BLOC1S2 (Biogenesis of lysosome-related organelles complex 1 subunit 2) in Homo sapiens (entries 1 to 153 of 306)

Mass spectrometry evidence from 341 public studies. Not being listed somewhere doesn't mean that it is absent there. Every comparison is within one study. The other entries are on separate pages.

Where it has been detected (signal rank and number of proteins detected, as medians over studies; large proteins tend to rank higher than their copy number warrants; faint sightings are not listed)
- soleus muscle — rank 130 of 5800 (1 study)
- leukemic stem/progenitor cells — rank 1700 of 7800 (1 study)
- OCI-AML3 cells — rank 1000 of 2900 (1 study)
- K029A cells — rank 1600 of 6300 (1 study)
- mobilized peripheral blood CD34+ cells — rank 1900 of 8300 (1 study)
- microglia — rank 1700 of 7200 (1 study)
- intestine — rank 1100 of 2600 (1 study)
- vertebra — rank 1600 of 5700 (1 study)
- telencephalic organoids — rank 1700 of 5900 (1 study)
- skin organoid epidermis — rank 1900 of 7100 (1 study)
- iPSC-derived midbrain progenitor cells — rank 1900 of 6700 (1 study)
- skull — rank 1600 of 4200 (2 studies, 1300 to 1900)
- iPSC-derived midbrain dopaminergic neurons — rank 2100 of 6800 (2 studies, 1900 to 2200)
- pelvis — rank 1900 of 5400 (1 study)
- skin fibroblasts — rank 2200 of 7300 (2 studies, 870 to 3600)
- glioblastoma primary cells — rank 1500 of 3200 (1 study)
- dermal fibroblasts — rank 2300 of 7200 (2 studies, 1000 to 3500)
- peripheral blood AML blasts — rank 2000 of 5500 (1 study)
- neutrophils — rank 1700 of 3800 (2 studies)
- pancreas — rank 2000 of 5400 (2 studies, 1000 to 3000)
- blood platelets — rank 1800 of 4100 (1 study)
- iPSC-derived macrophages — rank 2300 of 6400 (2 studies, 1400 to 3100)
- lymphoma cell lines — rank 2800 of 9100 (1 study)
- BT-474 cells — rank 2600 of 8000 (2 studies, 2100 to 3100)
- HCC1937 cells — rank 1900 of 4100 (1 study)
- lung adenocarcinoma cells — rank 2500 of 7100 (2 studies, 2100 to 2900)
- HMEC-1 cells — rank 1700 of 3300 (1 study)
- AMO-1 cells — rank 2200 of 5300 (1 study)
- colon organoids — rank 2700 of 7500 (1 study)
- iPSC-derived neurons — rank 2400 of 5600 (2 studies, 2000 to 2700)
- HEK293A cells — rank 2100 of 4400 (1 study)
- HEK293 cells — rank 2700 of 7100 (17 studies, middle half 2200 to 4100)
- MV4-11 cells — rank 2500 of 6000 (2 studies, 930 to 4000)
- cardiac endothelial cells — rank 2900 of 8400 (1 study)
- aortic endothelial cells — rank 3000 of 8600 (1 study)
- blood outgrowth endothelial cells — rank 3000 of 8300 (1 study)
- lymphoblastoid cells — rank 1700 of 2700 (1 study)
- QBI-293 cells — rank 2700 of 7000 (1 study)
- stratum corneum — rank 2000 of 3500 (1 study)
- U-87 MG cells — rank 2900 of 7400 (1 study)
- liver endothelial cells — rank 3100 of 8400 (1 study)
- lung tumor — rank 2600 of 5900 (2 studies, 1900 to 3200)
- HGEK-16 gingival keratinocytes (Homo sapiens with Aggregatibacter actinomycetemcomitans) — rank 1900 of 3300 (1 study)
- kidney endothelial cells — rank 3100 of 8500 (1 study)
- melanoma — rank 2900 of 7300 (3 studies, 1500 to 5000)
- lung endothelial cells — rank 3100 of 8500 (1 study)
- Kasumi-1 cells — rank 2000 of 3600 (2 studies, 1700 to 2400)
- peripheral blood mononuclear cells — rank 2700 of 6300 (2 studies, 1700 to 3700)
- 2-cell embryo — rank 2700 of 6100 (1 study)
- epidermis of skin equivalent — rank 2100 of 3700 (1 study)
- brain endothelial cells — rank 3200 of 8500 (1 study)
- monocytes — rank 2200 of 3900 (1 study)
- Merkel cell carcinoma xenograft tumor (Homo sapiens with Mus musculus) — rank 3600 of 11000 (1 study)
- peripheral blood leukemia cells — rank 2600 of 5600 (3 studies, 2000 to 2700)
- A549 cells (Homo sapiens with Influenza A virus) — rank 3200 of 8600 (3 studies, 3000 to 5800)
- SK-OV-3 cells — rank 2400 of 4800 (1 study)
- circulating osteoprogenitor cells — rank 1900 of 2900 (1 study)
- MCF7 cells — rank 2900 of 6800 (10 studies, middle half 2600 to 3400)
- germinal vesicle oocytes — rank 2800 of 6000 (1 study)
- OCI-AML2 cells — rank 1900 of 2700 (1 study)
- tonsil — rank 2500 of 5000 (1 study)
- blood neutrophils — rank 2300 of 4200 (4 studies, 1500 to 3300)
- articular chondrocytes — rank 3100 of 7200 (1 study)
- dental pulp stem cells — rank 2400 of 4400 (1 study)
- U2OS cells — rank 2900 of 6600 (5 studies, 1300 to 5900)
- bile duct — rank 2500 of 4600 (1 study)
- iPSC-derived cardiac cells — rank 3000 of 6800 (1 study)
- gingival fibroblasts (Homo sapiens with Human alphaherpesvirus 1) — rank 2600 of 5200 (1 study)
- GAMG cells — rank 3100 of 7400 (1 study)
- rectal cancer — rank 2300 of 4000 (1 study)
- memory T cells — rank 2700 of 5500 (1 study)
- ACHN cells — rank 2100 of 3400 (1 study)
- colon goblet cells — rank 3000 of 6800 (1 study)
- KMS-34 cells — rank 2500 of 4700 (1 study)
- SW1463 cells — rank 3400 of 8600 (1 study)
- A549 cells — rank 3300 of 8100 (8 studies, middle half 2800 to 3700)
- Caki-1 cells — rank 2100 of 3400 (1 study)
- OPM-2 cells — rank 3300 of 8100 (1 study)
- THP-1 macrophages — rank 2700 of 5500 (2 studies, 2200 to 3300)
- colorectal tumor — rank 3700 of 10000 (1 study)
- RERF-LC-KJ cells — rank 2100 of 3300 (1 study)
- Expi293F cells — rank 2200 of 3400 (1 study)
- monocyte-derived macrophages — rank 2800 of 5700 (4 studies, 1400 to 3900)
- HGEK-16 gingival keratinocytes (Homo sapiens with Aggregatibacter aphrophilus) — rank 2200 of 3300 (1 study)
- jejunal enteroids — rank 3100 of 6700 (1 study)
- SUP-T1 cells — rank 2100 of 3100 (1 study)
- T cells — rank 2200 of 3300 (2 studies, 1800 to 2600)
- MDA-MB-415 cells — rank 2400 of 4000 (1 study)
- HaCaT cells — rank 3600 of 9000 (2 studies, 3400 to 3800)
- A549-ACE2 cells (Homo sapiens with Severe acute respiratory syndrome-related coronavirus) — rank 2900 of 5700 (1 study)
- HGEK-16 gingival keratinocytes (Homo sapiens with Aggregatibacter aphrophilus with Aggregatibacter actinomycetemcomitans) — rank 2200 of 3300 (1 study)
- HUVEC — rank 3600 of 8900 (2 studies, 3400 to 3900)
- endothelial colony forming cells — rank 3500 of 8300 (1 study)
- HEK293T cells — rank 3100 of 6300 (17 studies, middle half 2000 to 3800)
- Panc-1 cells — rank 3300 of 7200 (4 studies, 2300 to 3700)
- KARPAS-45 cells — rank 2200 of 3400 (1 study)
- iPSC-derived microglia — rank 3100 of 6500 (1 study)
- pancreatic stellate cells — rank 2500 of 4200 (1 study)
- T47D cells — rank 2600 of 4700 (2 studies, 1400 to 3800)
- MM.1S cells — rank 2900 of 5400 (7 studies, 2300 to 5600)
- HCT116 cells — rank 3200 of 6500 (16 studies, middle half 2600 to 4100)
- iPSC-derived astrocytes (Homo sapiens with JC polyomavirus) — rank 3400 of 7600 (1 study)
- Tig120 fibroblasts — rank 2300 of 3500 (1 study)
- A549-ACE2 cells — rank 2900 of 5400 (2 studies, 2800 to 3100)
- carotid atherosclerotic plaque — rank 2700 of 4400 (1 study)
- ALL-SIL cells — rank 2300 of 3300 (1 study)
- GSC456 glioblastoma stem cells — rank 3400 of 7000 (1 study)
- OVCAR-3 cells — rank 3700 of 8700 (2 studies, 2600 to 4900)
- SUM159PT cells — rank 3000 of 5500 (1 study)
- Huh7 xenograft tumor (Homo sapiens with Mus musculus) — rank 2700 of 4400 (1 study)
- naive pluripotent stem cells — rank 2600 of 4300 (1 study)
- cerebral cortex — rank 3000 of 5500 (1 study)
- coronary artery endothelial cells — rank 2800 of 4800 (1 study)
- bone marrow mesenchymal stromal cells — rank 3100 of 5800 (1 study)
- pancreatic cancer cell lines — rank 2400 of 3500 (1 study)
- coronary artery smooth muscle cells — rank 2500 of 3600 (2 studies, 2300 to 2700)
- monocyte-derived mature dendritic cells — rank 2500 of 3800 (1 study)
- BeWo b30 cells — rank 2600 of 4000 (1 study)
- choroid plexus organoids — rank 3300 of 6300 (1 study)
- substantia nigra — rank 3000 of 5200 (1 study)
- Jurkat cells — rank 3400 of 6700 (6 studies, 2900 to 4600)
- A549-ACE2 cells (Homo sapiens with Severe acute respiratory syndrome coronavirus 2) — rank 3100 of 5400 (2 studies, 3000 to 3200)
- HepG2 cells — rank 3600 of 7300 (9 studies, middle half 3300 to 4300)
- RCC4 cells — rank 3300 of 6300 (1 study)
- blastocyst — rank 3200 of 5800 (1 study)
- Flp-In 293 cells — rank 3700 of 7700 (1 study)
- intestinal epithelial cell monolayers — rank 3100 of 5500 (1 study)
- EA.hy926 cells — rank 3800 of 7900 (2 studies, 2900 to 4700)
- transplanted colon organoids — rank 2900 of 4700 (1 study)
- synovial fibroblasts — rank 3300 of 6000 (1 study)
- monocyte-derived mature dendritic cells (Homo sapiens with Human alphaherpesvirus 1) — rank 2700 of 3900 (1 study)
- ovarian tumor — rank 3900 of 8100 (2 studies, 3400 to 4400)
- frontal cortex — rank 3200 of 5500 (2 studies, 2300 to 4100)
- K562 cells — rank 3600 of 6900 (9 studies, middle half 2300 to 3900)
- iPSC-derived retinal pigment epithelium — rank 3700 of 7600 (1 study)
- MD55A3 cells — rank 3800 of 7700 (1 study)
- NCI-H929 cells — rank 4000 of 8500 (1 study)
- LM2 cells — rank 3600 of 7100 (1 study)
- 22Rv1 cells — rank 3300 of 6000 (3 studies, 1600 to 4400)
- JJN-3 cells — rank 4000 of 8400 (1 study)
- jejunal enterocytes — rank 3400 of 6200 (1 study)
- SH-SY5Y cells — rank 4000 of 8400 (6 studies, 2300 to 5200)
- A2780 cells — rank 3800 of 7600 (2 studies, 3500 to 4100)
- MCF10A cells — rank 3600 of 6800 (4 studies, 1600 to 5000)
- naive T cells — rank 3200 of 5400 (1 study)
- umbilical vein endothelial cells — rank 3400 of 5900 (3 studies, 3000 to 4400)
- MIA PaCa-2 cells — rank 3400 of 5900 (2 studies, 2100 to 4600)
- AML blasts — rank 3100 of 5000 (1 study)
- A549 cells (Homo sapiens with Influenza B virus) — rank 3200 of 5300 (1 study)
- MDA-MB-231 cells — rank 3500 of 6400 (7 studies, 2600 to 4900)
- A549 cells (Homo sapiens with Simian adenovirus Y25 with Severe acute respiratory syndrome coronavirus 2) — rank 3600 of 6400 (1 study)
- lung — rank 4200 of 8800 (3 studies, 3900 to 5100)
- HAP1 cells — rank 3900 of 7600 (3 studies, 3100 to 4400)